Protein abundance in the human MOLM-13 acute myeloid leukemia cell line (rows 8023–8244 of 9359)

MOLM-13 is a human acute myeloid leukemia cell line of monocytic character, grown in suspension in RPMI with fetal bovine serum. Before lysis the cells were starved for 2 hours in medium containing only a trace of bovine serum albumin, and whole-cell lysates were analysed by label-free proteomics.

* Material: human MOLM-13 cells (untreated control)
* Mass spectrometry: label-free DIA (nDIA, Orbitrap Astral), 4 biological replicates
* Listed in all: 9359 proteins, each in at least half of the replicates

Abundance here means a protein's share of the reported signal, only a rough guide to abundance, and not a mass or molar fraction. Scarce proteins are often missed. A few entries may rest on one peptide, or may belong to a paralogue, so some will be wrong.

8023. ARL4C (ADP-ribosylation factor-like protein 4C)	3.5 ppm
8024. ABHD15 (Protein ABHD15)	3.5 ppm
8025. SLC35E3 (Solute carrier family 35 member E3)	3.5 ppm, found in 3 of 4
8026. EURL (Protein EURL homolog)	3.5 ppm
8027. EME1 (Structure-specific endonuclease subunit EME1)	3.5 ppm
8028. EIF2AK3 (Eukaryotic translation initiation factor 2-alpha kinase 3)	3.5 ppm
8029. PHF20 (PHD finger protein 20)	3.5 ppm
8030. CEP57L1 (Centrosomal protein CEP57L1)	3.5 ppm
8031. ZNF791 (Zinc finger protein 791)	3.5 ppm
8032. AKIP1 (A-kinase-interacting protein 1)	3.5 ppm
8033. KRT3 (Keratin, type II cytoskeletal 3)	3.5 ppm
8034. HECA (Headcase protein homolog)	3.5 ppm
8035. PPTC7 (Protein phosphatase PTC7 homolog)	3.5 ppm
8036. DPY19L4 (Probable C-mannosyltransferase DPY19L4)	3.5 ppm
8037. SLC10A7 (Sodium/bile acid cotransporter 7)	3.5 ppm
8038. RIPOR1 (Rho family-interacting cell polarization regulator 1)	3.5 ppm
8039. GPR183 (G-protein coupled receptor 183)	3.5 ppm
8040. TMCO4 (Transmembrane and coiled-coil domain-containing protein 4)	3.5 ppm
8041. FAM110A (Protein FAM110A)	3.5 ppm
8042. SAYSD1 (SAYSvFN domain-containing protein 1)	3.5 ppm
8043. INHBA (Inhibin beta A chain)	3.5 ppm
8044. CCR2 (C-C chemokine receptor type 2)	3.5 ppm
8045. PABIR1 (PPP2R1A-PPP2R2A-interacting phosphatase regulator 1)	3.5 ppm
8046. CNNM2 (Metal transporter CNNM2)	3.5 ppm
8047. TLCD1 (TLC domain-containing protein 1)	3.5 ppm
8048. SLC25A35 (Solute carrier family 25 member 35)	3.5 ppm
8049. ZBTB1 (Zinc finger and BTB domain-containing protein 1)	3.4 ppm
8050. GRAP (GRB2-related adapter protein)	3.4 ppm
8051. C1orf162 (Transmembrane protein C1orf162)	3.4 ppm
8052. CCDC88B (Coiled-coil domain-containing protein 88B)	3.4 ppm
8053. RPGRIP1L (Protein fantom)	3.4 ppm
8054. CBFA2T3 (Protein CBFA2T3)	3.4 ppm
8055. SINHCAF (SIN3-HDAC complex-associated factor)	3.4 ppm
8056. USP38 (Ubiquitin carboxyl-terminal hydrolase 38)	3.4 ppm
8057. TM2D1 (TM2 domain-containing protein 1)	3.4 ppm
8058. MFAP3 (Microfibril-associated glycoprotein 3)	3.4 ppm
8059. KIAA1586 (E3 SUMO-protein ligase KIAA1586)	3.4 ppm
8060. YAE1 (Protein YAE1 homolog)	3.4 ppm
8061. SPOP (Speckle-type POZ protein)	3.4 ppm
8062. TASP1 (Threonine aspartase 1)	3.4 ppm
8063. ZFY (Zinc finger Y-chromosomal protein)	3.4 ppm
8064. FAM83G (Protein FAM83G)	3.4 ppm
8065. GIMAP2 (GTPase IMAP family member 2)	3.4 ppm
8066. MAFF (Transcription factor MafF)	3.4 ppm
8067. KCNN3 (Small conductance calcium-activated potassium channel protein 3)	3.4 ppm
8068. PTOV1 (Prostate tumor-overexpressed gene 1 protein)	3.4 ppm
8069. ZNF783 (Zinc finger protein 783)	3.4 ppm
8070. CEP104 (Centrosomal protein of 104 kDa)	3.4 ppm
8071. FUT11 (GDP-fucose protein O-fucosyltransferase 4)	3.4 ppm
8072. PPDPF (Pancreatic progenitor cell differentiation and proliferation factor)	3.4 ppm
8073. KCNQ5 (Potassium voltage-gated channel subfamily KQT member 5)	3.4 ppm
8074. ZNF407 (Zinc finger protein 407)	3.4 ppm
8075. ST3GAL2 (CMP-N-acetylneuraminate-beta-galactosamide-alpha-2,3-sialyltransferase 2)	3.4 ppm
8076. FBXL4 (F-box/LRR-repeat protein 4)	3.4 ppm
8077. PROK2 (Prokineticin-2)	3.4 ppm
8078. TEAD4 (Transcriptional enhancer factor TEF-3)	3.4 ppm
8079. SLC23A2 (Solute carrier family 23 member 2)	3.4 ppm
8080. ZNF324 (Zinc finger protein 324A)	3.4 ppm
8081. ZNF414 (Zinc finger protein 414)	3.4 ppm
8082. ATP8B4 (Probable phospholipid-transporting ATPase IM)	3.4 ppm
8083. CTC1 (CST complex subunit CTC1)	3.4 ppm
8084. DNAJB9 (DnaJ homolog subfamily B member 9)	3.4 ppm
8085. ADSS1 (Adenylosuccinate synthetase isozyme 1)	3.4 ppm
8086. CEP20 (Centrosomal protein 20)	3.4 ppm
8087. ALKBH1 (Nucleic acid dioxygenase ALKBH1)	3.4 ppm
8088. RGP1 (RAB6A-GEF complex partner protein 2)	3.4 ppm
8089. MFSD14B (Hippocampus abundant transcript-like protein 1)	3.4 ppm
8090. ECHDC2 (Enoyl-CoA hydratase domain-containing protein 2, mitochondrial)	3.3 ppm
8091. PHF12 (PHD finger protein 12)	3.3 ppm
8092. AKTIP (AKT-interacting protein)	3.3 ppm
8093. MPZL1 (Myelin protein zero-like protein 1)	3.3 ppm
8094. LIN28B (Protein lin-28 homolog B)	3.3 ppm, found in 2 of 4
8095. AMN1 (Protein AMN1 homolog)	3.3 ppm
8096. DALRD3 (DALR anticodon-binding domain-containing protein 3)	3.3 ppm
8097. UNC13A (Protein unc-13 homolog A)	3.3 ppm
8098. KCNN2 (Small conductance calcium-activated potassium channel protein 2)	3.3 ppm
8099. STRIP2 (Striatin-interacting protein 2)	3.3 ppm
8100. FOXRED2 (FAD-dependent oxidoreductase domain-containing protein 2)	3.3 ppm
8101. NEU3 (Sialidase-3)	3.3 ppm
8102. C2CD2L (Phospholipid transfer protein C2CD2L)	3.3 ppm
8103. FEM1A (Protein fem-1 homolog A)	3.3 ppm
8104. ADAT2 (tRNA-specific adenosine deaminase 2)	3.3 ppm
8105. TASL (TLR adapter interacting with SLC15A4 on the lysosome)	3.3 ppm
8106. JARID2 (Protein Jumonji)	3.3 ppm
8107. SLC25A28 (Mitoferrin-2)	3.3 ppm
8108. CAMKK1 (Calcium/calmodulin-dependent protein kinase kinase 1)	3.3 ppm
8109. MAP3K11 (Mitogen-activated protein kinase kinase kinase 11)	3.3 ppm
8110. DIXDC1 (Dixin)	3.3 ppm
8111. ITGB4 (Integrin beta-4)	3.3 ppm, found in 2 of 4
8112. SIGLEC10 (Sialic acid-binding Ig-like lectin 10)	3.3 ppm, found in 2 of 4
8113. ARAP3 (Arf-GAP with Rho-GAP domain, ANK repeat and PH domain-containing protein 3)	3.3 ppm
8114. CENPA (Histone H3-like centromeric protein A)	3.3 ppm
8115. C15orf61 (Uncharacterized protein C15orf61)	3.3 ppm
8116. SLC45A3 (Solute carrier family 45 member 3)	3.3 ppm
8117. KRT10 (Keratin, type I cytoskeletal 10)	3.3 ppm
8118. DENND1B (DENN domain-containing protein 1B)	3.3 ppm
8119. RARA (Retinoic acid receptor alpha)	3.3 ppm
8120. CCDC102A (Coiled-coil domain-containing protein 102A)	3.3 ppm
8121. SLC25A38 (Mitochondrial glycine transporter)	3.3 ppm
8122. LRRCC1 (Leucine-rich repeat and coiled-coil domain-containing protein 1)	3.3 ppm
8123. CNK3/IPCEF1 (CNK3/IPCEF1 fusion protein)	3.3 ppm
8124. PECR (Peroxisomal trans-2-enoyl-CoA reductase)	3.3 ppm
8125. BTN3A3 (Butyrophilin subfamily 3 member A3)	3.3 ppm
8126. SSX2IP (Afadin- and alpha-actinin-binding protein)	3.3 ppm
8127. CITED4 (Cbp/p300-interacting transactivator 4)	3.3 ppm
8128. ZFAND5 (AN1-type zinc finger protein 5)	3.3 ppm
8129. CYTIP (Cytohesin-interacting protein)	3.3 ppm
8130. SENP5 (Sentrin-specific protease 5)	3.3 ppm
8131. TMCO3 (Transmembrane and coiled-coil domain-containing protein 3)	3.3 ppm
8132. TRHDE (Thyrotropin-releasing hormone-degrading ectoenzyme)	3.3 ppm
8133. NEK2 (Serine/threonine-protein kinase Nek2)	3.2 ppm
8134. RFX3 (Transcription factor RFX3)	3.2 ppm, found in 3 of 4
8135. TCHP (Trichoplein keratin filament-binding protein)	3.2 ppm
8136. MCPH1 (Microcephalin)	3.2 ppm
8137. SH3RF1 (E3 ubiquitin-protein ligase SH3RF1)	3.2 ppm
8138. PLEKHG2 (Pleckstrin homology domain-containing family G member 2)	3.2 ppm
8139. ZRSR2 (U2 small nuclear ribonucleoprotein auxiliary factor 35 kDa subunit-related protein 2)	3.2 ppm
8140. FOS (Protein c-Fos)	3.2 ppm, found in 3 of 4
8141. ST3GAL6 (Type 2 lactosamine alpha-2,3-sialyltransferase)	3.2 ppm
8142. BNIP3L (BCL2/adenovirus E1B 19 kDa protein-interacting protein 3-like)	3.2 ppm
8143. TWSG1 (Twisted gastrulation protein homolog 1)	3.2 ppm
8144. TAB3 (TGF-beta-activated kinase 1 and MAP3K7-binding protein 3)	3.2 ppm
8145. GLRX2 (Glutaredoxin-2, mitochondrial)	3.2 ppm
8146. TCF3 (Transcription factor E2-alpha)	3.2 ppm
8147. ABCC5 (ATP-binding cassette sub-family C member 5)	3.2 ppm
8148. GORAB (RAB6-interacting golgin)	3.2 ppm
8149. LSM11 (U7 snRNA-associated Sm-like protein LSm11)	3.2 ppm
8150. ZNF48 (Zinc finger protein 48)	3.2 ppm
8151. CLK1 (Dual specificity protein kinase CLK1)	3.2 ppm
8152. ICE1 (Little elongation complex subunit 1)	3.2 ppm
8153. C1orf74 (UPF0739 protein C1orf74)	3.2 ppm
8154. KCNK6 (Potassium channel subfamily K member 6)	3.2 ppm
8155. SPIDR (DNA repair-scaffolding protein)	3.2 ppm
8156. NPRL2 (GATOR1 complex protein NPRL2)	3.2 ppm
8157. SSH1 (Protein phosphatase Slingshot homolog 1)	3.2 ppm
8158. TMEM138 (Transmembrane protein 138)	3.2 ppm, found in 3 of 4
8159. KMT2E (Inactive histone-lysine N-methyltransferase 2E)	3.1 ppm
8160. MPND (MPN domain-containing protein)	3.1 ppm
8161. GOLGA1 (Golgin subfamily A member 1)	3.1 ppm
8162. RNF168 (E3 ubiquitin-protein ligase RNF168)	3.1 ppm
8163. DTNB (Dystrobrevin beta)	3.1 ppm
8164. FDX2 (Ferredoxin-2, mitochondrial)	3.1 ppm
8165. ZDHHC18 (Palmitoyltransferase ZDHHC18)	3.1 ppm
8166. PTPN18 (Tyrosine-protein phosphatase non-receptor type 18)	3.1 ppm
8167. B3GALNT2 (UDP-GalNAc:beta-1,3-N-acetylgalactosaminyltransferase 2)	3.1 ppm
8168. CFLAR (CASP8 and FADD-like apoptosis regulator)	3.1 ppm
8169. CDT1 (DNA replication factor Cdt1)	3.1 ppm
8170. ZMAT5 (Zinc finger matrin-type protein 5)	3.1 ppm
8171. SOCS1 (Suppressor of cytokine signaling 1)	3.1 ppm, found in 3 of 4
8172. REX1BD (Required for excision 1-B domain-containing protein)	3.1 ppm
8173. MFSD14A (Hippocampus abundant transcript 1 protein)	3.1 ppm
8174. DGKG (Diacylglycerol kinase gamma)	3.1 ppm
8175. TRIM31 (E3 ubiquitin-protein ligase TRIM31)	3.1 ppm
8176. ENTPD4 (Ectonucleoside triphosphate diphosphohydrolase 4)	3.1 ppm
8177. CEP57 (Centrosomal protein of 57 kDa)	3.1 ppm
8178. BTG1 (Protein BTG1)	3.1 ppm
8179. POLM (DNA-directed DNA/RNA polymerase mu)	3.1 ppm
8180. SLC2A8 (Solute carrier family 2, facilitated glucose transporter member 8)	3.1 ppm
8181. TNIP2 (TNFAIP3-interacting protein 2)	3.1 ppm
8182. PLCXD1 (PI-PLC X domain-containing protein 1)	3.1 ppm
8183. BLZF1 (Golgin-45)	3.1 ppm
8184. B3GNT5 (Lactosylceramide 1,3-N-acetyl-beta-D-glucosaminyltransferase)	3.1 ppm, found in 3 of 4
8185. ABCC10 (ATP-binding cassette sub-family C member 10)	3.1 ppm
8186. ORAI1 (Calcium release-activated calcium channel protein 1)	3.1 ppm
8187. CEP83 (Centrosomal protein of 83 kDa)	3.1 ppm
8188. RBSN (Rabenosyn-5)	3.1 ppm
8189. TMEM120B (Transmembrane protein 120B)	3.1 ppm
8190. MPPE1 (Metallophosphoesterase 1)	3.1 ppm
8191. CCNE1 (G1/S-specific cyclin-E1)	3.1 ppm
8192. ZNF770 (Zinc finger protein 770)	3.1 ppm
8193. SMAD5 (Mothers against decapentaplegic homolog 5)	3.1 ppm
8194. GNG2 (Guanine nucleotide-binding protein G(I)/G(S)/G(O) subunit gamma-2)	3.1 ppm
8195. FANCE (Fanconi anemia group E protein)	3.1 ppm
8196. ZNF277 (Zinc finger protein 277)	3.1 ppm
8197. ZNF564 (Zinc finger protein 564)	3.1 ppm
8198. LSM10 (U7 snRNA-associated Sm-like protein LSm10)	3.1 ppm
8199. PEX12 (Peroxisome assembly protein 12)	3.1 ppm
8200. ZDHHC4 (Palmitoyltransferase ZDHHC4)	3.1 ppm
8201. MAPK13 (Mitogen-activated protein kinase 13)	3.1 ppm
8202. GLMP (Glycosylated lysosomal membrane protein)	3.1 ppm
8203. PPP1R16B (Protein phosphatase 1 regulatory inhibitor subunit 16B)	3.1 ppm
8204. HOMEZ (Homeobox and leucine zipper protein Homez)	3.1 ppm
8205. DGKQ (Diacylglycerol kinase theta)	3.1 ppm
8206. OSBPL7 (Oxysterol-binding protein-related protein 7)	3.1 ppm
8207. SEMA4B (Semaphorin-4B)	3.1 ppm
8208. ING4 (Inhibitor of growth protein 4)	3.1 ppm
8209. CDIN1 (CDAN1-interacting nuclease 1)	3 ppm
8210. SIMC1 (SUMO-interacting motif-containing protein 1)	3 ppm
8211. SARAF (Store-operated calcium entry-associated regulatory factor)	3 ppm
8212. ARL13B (ADP-ribosylation factor-like protein 13B)	3 ppm
8213. C4orf33 (UPF0462 protein C4orf33)	3 ppm
8214. NAPEPLD (N-acyl-phosphatidylethanolamine-hydrolyzing phospholipase D)	3 ppm
8215. LIAS (Lipoyl synthase, mitochondrial)	3 ppm
8216. UTY (Histone demethylase UTY)	3 ppm
8217. TNFRSF10D (Tumor necrosis factor receptor superfamily member 10D)	3 ppm
8218. IFT80 (Intraflagellar transport protein 80 homolog)	3 ppm
8219. PIGA (Phosphatidylinositol N-acetylglucosaminyltransferase subunit A)	3 ppm
8220. FBXO33 (F-box only protein 33)	3 ppm
8221. ZBTB44 (Zinc finger and BTB domain-containing protein 44)	3 ppm
8222. HOXA9 (Homeobox protein Hox-A9)	3 ppm
8223. NEFH (Neurofilament heavy polypeptide)	3 ppm
8224. ZNF865 (Zinc finger protein 865)	3 ppm
8225. MTSS1 (Protein MTSS 1)	3 ppm
8226. SRF (Serum response factor)	3 ppm
8227. INSIG1 (Insulin-induced gene 1 protein)	3 ppm
8228. ZNF124 (Zinc finger protein 124)	3 ppm
8229. TMEM62 (Transmembrane protein 62)	3 ppm
8230. ARMC7 (Armadillo repeat-containing protein 7)	3 ppm
8231. FANCF (Fanconi anemia group F protein)	3 ppm
8232. HMGN2 (Non-histone chromosomal protein HMG-17)	3 ppm
8233. EVI5 (Ecotropic viral integration site 5 protein homolog)	3 ppm
8234. GALNT11 (Polypeptide N-acetylgalactosaminyltransferase 11)	3 ppm
8235. CCHCR1 (Coiled-coil alpha-helical rod protein 1)	3 ppm
8236. SWSAP1 (ATPase SWSAP1)	3 ppm
8237. TMEM175 (Endosomal/lysosomal proton channel TMEM175)	3 ppm
8238. PER1 (Period circadian protein homolog 1)	3 ppm
8239. CCDC15 (Coiled-coil domain-containing protein 15)	3 ppm
8240. LIMK1 (LIM domain kinase 1)	3 ppm
8241. CYP2R1 (Vitamin D 25-hydroxylase)	3 ppm
8242. MFSD8 (Major facilitator superfamily domain-containing protein 8)	3 ppm
8243. CNTROB (Centrobin)	3 ppm
8244. NTAQ1 (Protein N-terminal glutamine amidohydrolase)	3 ppm